## Mus musculus Glo1 (Lactoylglutathione lyase) (entries 1 to 257 of 514)

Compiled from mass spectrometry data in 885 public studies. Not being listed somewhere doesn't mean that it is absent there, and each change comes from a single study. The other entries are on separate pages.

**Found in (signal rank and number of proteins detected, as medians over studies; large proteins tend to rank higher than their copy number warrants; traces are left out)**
neural retina	#96 of 6200 (2 studies, 89 to 100)
cone photoreceptors	#49 of 1100 (1 study)
type II pneumocytes	#64 of 1600 (1 study)
kidney glomerulus	#170 of 8800 (1 study)
muscle-tendon junction	#120 of 3400 (1 study)
rectus femoris muscle	#110 of 2700 (1 study)
pluripotent stem cells	#180 of 7000 (1 study)
liver	#150 of 4500 (95 studies, middle half 89 to 360)
C2C12 myotubes	#150 of 3700 (4 studies, 130 to 330)
CGR8 cells	#200 of 6000 (1 study)
tendon	#160 of 3600 (1 study)
retina	#150 of 3000 (16 studies, middle half 110 to 230)
cochlea	#100 of 1300 (1 study)
lens fiber cells	#150 of 2300 (1 study)
rod photoreceptors	#100 of 1100 (1 study)
peripheral nerve	#170 of 2900 (1 study)
astrocytes	#280 of 6800 (2 studies, 170 to 400)
dorsal root ganglion	#310 of 7900 (3 studies, 190 to 2000)
gastrocnemius muscle	#170 of 2300 (8 studies, middle half 120 to 280)
calvarial osteoblasts	#260 of 4800 (1 study)
forearm bone	#300 of 6400 (1 study)
AML12 cells	#240 of 4100 (3 studies, 190 to 360)
soleus muscle	#240 of 3500 (8 studies, middle half 210 to 360)
C2C12 myoblasts	#170 of 1700 (1 study)
pelvis	#320 of 6100 (1 study)
NCU10K cells	#250 of 3600 (1 study)
ovary	#350 of 6900 (2 studies, 260 to 440)
intestine	#330 of 6000 (4 studies, 220 to 840)
small intestine	#310 of 5200 (3 studies, 300 to 1300)
aorta	#260 of 3600 (5 studies, 160 to 460)
LM3 cells	#340 of 5800 (1 study)
extensor digitorum longus muscle	#260 of 3400 (2 studies, 160 to 360)
femur	#280 of 3700 (2 studies, 270 to 290)
cortico-hippocampal neurons	#290 of 3800 (1 study)
primary hepatocytes	#330 of 4900 (2 studies, 74 to 590)
hypothalamus	#300 of 3900 (9 studies, middle half 270 to 500)
gastruloids	#340 of 5000 (1 study)
striatum	#330 of 4700 (11 studies, middle half 290 to 560)
cerebellum	#290 of 3500 (12 studies, middle half 190 to 400)
spinal cord	#280 of 3300 (6 studies, 130 to 660)
pancreatic islets	#370 of 5500 (7 studies, 210 to 750)
Ba/F3 cells	#350 of 4900 (3 studies, 290 to 360)
reticulocytes	#220 of 2000 (1 study)
skeletal muscle	#280 of 3000 (18 studies, middle half 180 to 320)
sciatic nerve	#390 of 5500 (6 studies, 150 to 790)
midbrain	#370 of 5100 (1 study)
hepatocytes	#330 of 3900 (5 studies, 41 to 1100)
pancreatic epithelial cells	#400 of 5400 (1 study)
small cell lung cancer cells	#410 of 5700 (1 study)
glomeruli	#540 of 9700 (1 study)
neocortex	#400 of 5100 (1 study)
back skin	#330 of 3600 (1 study)
thymus	#490 of 7800 (3 studies, 490 to 1100)
gonadal adipose tissue	#440 of 6400 (1 study)
tibialis anterior muscle	#240 of 1900 (4 studies, 110 to 320)
retinal progenitor cells	#390 of 4700 (1 study)
Paneth cells (Mus musculus with Salmonella enterica)	#380 of 4600 (1 study)
lens	#310 of 3100 (2 studies, 270 to 360)
Paneth cells	#390 of 4600 (1 study)
saliva	#310 of 2700 (1 study)
ear dermis	#260 of 2000 (1 study)
pancreatic beta cells	#310 of 2700 (2 studies, 180 to 450)
heart	#360 of 3400 (37 studies, middle half 290 to 570)
triceps brachii muscle	#280 of 2000 (1 study)
corpus callosum	#450 of 5100 (2 studies, 440 to 460)
right ventricle	#430 of 4800 (4 studies, 280 to 700)
hippocampus	#400 of 4100 (49 studies, middle half 270 to 560)
blood basophils	#380 of 3700 (1 study)
back skin dermis	#270 of 1900 (1 study)
cortex	#370 of 3400 (4 studies, 150 to 1000)
renal proximal tubule cells	#290 of 2000 (1 study)
brainstem	#460 of 5000 (2 studies, 220 to 690)
subcutaneous white adipose tissue	#510 of 6100 (3 studies, 470 to 550)
paw skin	#540 of 6900 (2 studies, 420 to 660)
bEnd.3 cells	#480 of 5300 (2 studies, 440 to 510)
left ventricle	#450 of 4700 (6 studies, 280 to 880)
calvaria	#450 of 4600 (1 study)
embryonic stem cells	#470 of 4900 (26 studies, middle half 340 to 670)
cecum	#440 of 4200 (1 study)
hippocampal graft (Homo sapiens with Mus musculus)	#600 of 7600 (1 study)
forepaw	#410 of 3500 (1 study)
jejunum	#470 of 4500 (4 studies, 390 to 510)
muscle	#410 of 3500 (3 studies, 380 to 420)
reprogrammed hepatocytes	#430 of 3800 (1 study)
Hepa 1-6 cells	#550 of 6100 (2 studies, 510 to 590)
pancreatic cancer cells	#600 of 7100 (1 study)
brain	#480 of 4700 (44 studies, middle half 310 to 720)
medial prefrontal cortex	#350 of 2400 (1 study)
somites	#630 of 7500 (1 study)
embryonic cerebral cortex	#580 of 6200 (2 studies, 530 to 630)
C2C12 cells	#580 of 6100 (2 studies, 270 to 890)
seminal vesicle	#180 of 560 (1 study)
cardiac outflow tract	#600 of 6200 (1 study)
spleen	#590 of 6100 (13 studies, middle half 410 to 770)
cerebral cortex	#510 of 4400 (16 studies, middle half 360 to 990)
hippocampal neurons	#660 of 7300 (2 studies, 220 to 1100)
cancer-associated fibroblasts	#580 of 5500 (1 study)
pancreas	#650 of 7000 (3 studies, 440 to 840)
peritoneal macrophages	#650 of 6800 (1 study)
3T3-L1 adipocytes	#430 of 3000 (1 study)
muscle stem cells	#600 of 5900 (2 studies, 400 to 810)
anterior presomitic mesoderm	#690 of 7500 (1 study)
epididymal white adipose tissue	#560 of 4800 (5 studies, 260 to 660)
Th2 cells	#690 of 7200 (2 studies, 290 to 1100)
stomach	#720 of 7700 (3 studies, 550 to 820)
cortical astrocytes	#510 of 3900 (2 studies, 310 to 710)
Hoxb8-derived macrophages	#600 of 5100 (2 studies, 550 to 640)
frontal cortex	#520 of 4000 (2 studies, 400 to 650)
neuroblastoma tumor	#760 of 8200 (2 studies, 660 to 850)
liver sinusoidal endothelial cells	#680 of 6500 (1 study)
heart infarct border zone	#450 of 2900 (1 study)
colonic mucus	#330 of 1500 (1 study)
large intestine	#720 of 7300 (1 study)
posterior presomitic mesoderm	#730 of 7400 (1 study)
forebrain	#580 of 4700 (2 studies, 350 to 820)
submandibular gland	#530 of 3900 (1 study)
prostate	#480 of 3100 (2 studies, 430 to 520)
T cells	#620 of 5100 (4 studies, 520 to 860)
kidney tubules	#680 of 6100 (2 studies, 650 to 700)
microglia	#670 of 6000 (9 studies, middle half 360 to 940)
preCFU-E bone marrow progenitors	#580 of 4400 (1 study)
granulosa cells	#500 of 3200 (1 study)
bone marrow inflammatory monocytes	#730 of 6700 (1 study)
CT26 cells	#410 of 2100 (1 study)
head	#690 of 5800 (1 study)
colon	#530 of 3300 (12 studies, middle half 500 to 580)
fibroblasts	#730 of 6400 (2 studies, 630 to 840)
spinal cord stem cell cultures	#650 of 4900 (1 study)
neural progenitor cells	#630 of 4600 (2 studies, 270 to 990)
left atrium	#670 of 5300 (2 studies, 330 to 1000)
bone marrow	#480 of 2600 (5 studies, 370 to 870)
spleen T cells	#540 of 3300 (1 study)
aortic root	#460 of 2400 (1 study)
neural stem cells	#560 of 3600 (4 studies, 290 to 740)
CD4+ T cells	#740 of 6100 (9 studies, middle half 610 to 1400)
skin fibroblasts	#700 of 5400 (1 study)
olfactory bulb	#570 of 3600 (3 studies, 250 to 600)
right atrium	#730 of 5500 (2 studies, 360 to 1100)
lung	#700 of 5000 (21 studies, middle half 470 to 800)
motor cortex	#450 of 2100 (1 study)
preMegE bone marrow progenitors	#640 of 4200 (1 study)
sublingual gland	#610 of 3900 (1 study)
cortical cultures	#510 of 2700 (2 studies, 320 to 690)
spermatocytes	#820 of 7000 (1 study)
cultured microglia	#830 of 7000 (1 study)
prefrontal cortex	#740 of 5600 (4 studies, 460 to 820)
kidney	#690 of 4800 (28 studies, middle half 590 to 930)
thoracic aorta	#880 of 7900 (1 study)
AML cells	#740 of 5600 (1 study)
circle of Willis	#630 of 4000 (1 study)
distal colon	#790 of 6000 (1 study)
brain interstitial fluid	#230 of 510 (1 study)
cardiomyocytes	#440 of 1800 (3 studies, 420 to 670)
podocytes	#770 of 5500 (2 studies, 320 to 1200)
preosteoclasts	#780 of 5600 (1 study)
lung tumor	#740 of 5000 (2 studies, 540 to 940)
intestinal juice	#200 of 360 (1 study)
TtT/GF cells	#460 of 2000 (1 study)
blood progenitor cells	#960 of 8300 (1 study)
intestinal organoids	#720 of 4600 (3 studies, 550 to 1100)
skin	#550 of 2600 (4 studies, 300 to 750)
heart left ventricle	#570 of 2900 (7 studies, 210 to 2900)
glomerulus	#700 of 4200 (5 studies, 170 to 2200)
brown adipose tissue	#710 of 4300 (11 studies, middle half 560 to 1300)
leukemia stem cells	#840 of 6100 (2 studies, 460 to 1200)
bone marrow monocytes	#690 of 4100 (1 study)
RAW264.7 cells	#680 of 3800 (6 studies, 320 to 1200)
hippocampal slice culture	#460 of 1800 (1 study)
cultured hippocampal neurons	#730 of 4400 (1 study)
bone marrow neutrophils	#700 of 4000 (3 studies, 590 to 2800)
IMG microglial cells	#980 of 7700 (2 studies, 950 to 1000)
adipose tissue	#910 of 6500 (1 study)
CLU177 cells	#720 of 4100 (1 study)
visceral adipose tissue	#900 of 6300 (2 studies, 390 to 1400)
spinal cord neural stem cells	#830 of 5400 (1 study)
pericytes	#810 of 5000 (1 study)
flexor digitorum brevis muscle	#470 of 1700 (1 study)
dentate gyrus granule cell layer	#700 of 3700 (1 study)
thalamus	#820 of 5200 (2 studies, 600 to 1000)
alveolar type 2 cells	#700 of 3700 (1 study)
embryonic fibroblasts	#820 of 5100 (24 studies, middle half 550 to 1400)
Pfa1 cells	#740 of 4100 (1 study)
kidney cortex	#480 of 1700 (1 study)
spermatogonia	#900 of 5900 (2 studies, 830 to 980)
proximal colon	#910 of 5900 (1 study)
GT1-7 cells	#720 of 3700 (1 study)
cortical cultures (Mus musculus with Human alphaherpesvirus 1)	#770 of 4100 (1 study)
cerebrospinal fluid	#460 of 1500 (6 studies, 140 to 1000)
Neuro-2a cells	#1000 of 6900 (3 studies, 640 to 1400)
Purkinje cells	#620 of 2600 (1 study)
intestinal crypts	#770 of 4100 (1 study)
suprachiasmatic nucleus	#480 of 1500 (1 study)
blood plasma	#370 of 900 (8 studies, middle half 320 to 410)
gonadal white adipocytes	#1100 of 7600 (1 study)
BV-2 cells	#970 of 6000 (5 studies, 810 to 1300)
subcutaneous adipose tissue	#990 of 6200 (2 studies, 360 to 1600)
Hoxb8 progenitor cells	#870 of 4800 (1 study)
ileum	#760 of 3600 (2 studies, 580 to 940)
colon (Mus musculus with Citrobacter rodentium)	#870 of 4700 (1 study)
MPC3 cells	#640 of 2500 (1 study)
bronchoalveolar lavage fluid	#560 of 1900 (2 studies, 520 to 600)
mammary tumor cells	#680 of 2800 (2 studies, 340 to 1000)
iKras PDAC cells	#920 of 5100 (1 study)
mast cells	#1100 of 6600 (1 study)
urine	#580 of 2000 (1 study)
diaphragm	#1000 of 6100 (1 study)
gonadal white adipose tissue	#430 of 1000 (1 study)
testis	#990 of 5500 (8 studies, middle half 600 to 1200)
marginal zone B cells	#940 of 4900 (1 study)
splenic marginal zone B cells	#940 of 4900 (1 study)
late 2-cell embryo	#970 of 5200 (2 studies, 900 to 1000)
activated B cells	#1200 of 7800 (2 studies, 820 to 1600)
pancreatic cancer organoids	#970 of 5100 (1 study)
CD8+ T cells	#1100 of 6500 (14 studies, middle half 820 to 1600)
NIH-3T3 cells	#930 of 4600 (8 studies, middle half 640 to 1000)
fetal liver HSPCs	#850 of 3800 (1 study)
hepatoma cells	#1300 of 8600 (1 study)
lung fibroblasts	#1200 of 7100 (1 study)
splenic red pulp macrophages	#1100 of 6400 (1 study)
MII oocytes	#1000 of 5200 (3 studies, 850 to 1500)
lymph node fibroblastic reticular cells	#760 of 2800 (1 study)
ventral tegmental area	#830 of 3200 (1 study)
glomerular endothelial cells	#930 of 4000 (1 study)
quadriceps muscle	#830 of 3100 (3 studies, 120 to 1100)
lacrimal gland	#570 of 1500 (1 study)
ascites	#580 of 1500 (2 studies, 570 to 590)
immortalized bone marrow-derived macrophages	#1000 of 4400 (5 studies, 660 to 1800)
B cells	#1200 of 6000 (3 studies, 670 to 3400)
feces (microbial community with Mus musculus)	#420 of 750 (1 study)
spleen B cells	#1200 of 5900 (2 studies, 970 to 1400)
hippocampal CA pyramidal cell layer	#950 of 3800 (1 study)
J774A.1 cells	#1200 of 5900 (1 study)
macrophages	#1200 of 5500 (2 studies, 930 to 1400)
cytotoxic T cells	#1300 of 6600 (5 studies, 1100 to 1400)
cortical neurons	#1200 of 5500 (7 studies, 360 to 2700)
small mesenteric artery	#520 of 1100 (1 study)
hematopoietic stem cells	#620 of 1500 (3 studies, 420 to 670)
metaphase II oocytes	#640 of 1600 (1 study)
mesangial cells	#930 of 3500 (1 study)
MEF cells	#1100 of 5100 (1 study)
late 1-cell embryo	#1100 of 5200 (2 studies, 1100 to 1200)
4-cell embryo	#910 of 3300 (2 studies, 770 to 1000)
E0771 cells	#1200 of 6000 (1 study)
aortic arch	#710 of 1900 (2 studies, 470 to 940)
dentate gyrus	#990 of 3800 (2 studies, 370 to 1600)
naive CD4+ T cells	#780 of 2300 (2 studies, 720 to 830)
LSK hematopoietic stem and progenitor cells	#630 of 1500 (1 study)
activated splenocytes	#1100 of 5000 (1 study)
lineage-negative bone marrow cells	#1000 of 4000 (1 study)
activated T cells	#790 of 2300 (1 study)
peritoneal mast cells	#1100 of 4700 (1 study)
embryo	#1200 of 5400 (2 studies, 760 to 1700)
sperm	#1100 of 4200 (3 studies, 790 to 1900)
B16 cells	#1300 of 5600 (1 study)
γδT17 cells	#1400 of 6100 (1 study)
splenic CD4+ T cells	#740 of 1700 (1 study)
nucleus accumbens	#750 of 1700 (4 studies, 310 to 1000)